MFS domain-containing protein (SLC22A16), Gallus gallus

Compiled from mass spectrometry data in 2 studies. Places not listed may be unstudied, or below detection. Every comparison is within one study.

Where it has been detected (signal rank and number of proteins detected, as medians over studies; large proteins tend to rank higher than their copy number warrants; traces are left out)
- DT40 cells — #2700 of 6100 (1 study)

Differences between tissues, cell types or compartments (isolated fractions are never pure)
- migrasomes (collagen) vs cell body — Gallus gallus embryo cells — 2.1x higher (n=3)
- migrasomes (trypsin) vs cell body — Gallus gallus embryo cells — 2.1x higher (n=2)